# Nucleoside diphosphate kinase (ndk) in Bacillus subtilis

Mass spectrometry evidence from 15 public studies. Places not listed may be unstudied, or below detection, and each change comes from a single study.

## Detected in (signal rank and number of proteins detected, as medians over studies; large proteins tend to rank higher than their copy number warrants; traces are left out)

cultured cells [#240 of 1700 (8 studies, middle half 130 to 320)]
pellicle biofilm [#320 of 2500 (1 study)]
spores and germinating cells [#470 of 1500 (1 study)]
spores [#490 of 1500 (2 studies, 480 to 490)]

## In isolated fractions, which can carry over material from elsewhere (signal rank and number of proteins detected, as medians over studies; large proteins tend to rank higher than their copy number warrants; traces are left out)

cultured cells, soluble fraction [#28 of 1700 (1 study)]
cultured cells, cytosol [#140 of 930 (2 studies, 70 to 200)]
cultured cells, culture medium [#180 of 1300 (1 study)]

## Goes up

Bacillus subtilis PY79 wild-type cells | 3% ethanol (60 min) vs untreated | 2.6x (n=3)
Bacillus subtilis PY79 cells with clean deletion of rsbRA-rsbS and all other stressosome components | 3% ethanol (60 min) vs untreated, in stressosome deletion strain | 2.6x (n=3)
Bacillus subtilis cultures grown in LB medium at 37 °C | 60 min at 54 °C vs before heat shock, wild type | 2.4x (n=3)
Bacillus subtilis 168 cells grown in LB | transition phase vs late exponential phase, wild type | 2.6x (n=4)
Bacillus subtilis 168 cells grown in LB | transition phase vs late exponential phase, ymcA deletion | 3x (n=4)
Bacillus subtilis 168 cells grown in LB | transition phase vs late exponential phase, (p)ppGpp0 mutant | 2.3x (n=4)
Bacillus subtilis 168 cells grown in LB | transition phase vs late exponential phase, (p)ppGpp0 ymcA double mutant | 2.2x (n=4)

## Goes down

Bacillus subtilis cultures grown in LB medium at 37 °C | ymcA deletion vs wild type, 60 min after shift to 54 °C | 2.7x (n=3)
Bacillus subtilis 168 cells grown in LB | ymcA deletion vs wild type, late exponential phase | 2.6x (n=4)
Bacillus subtilis 168 cells grown in LB | ymcA deletion vs (p)ppGpp0 parent, late exponential phase | 2.6x (n=4)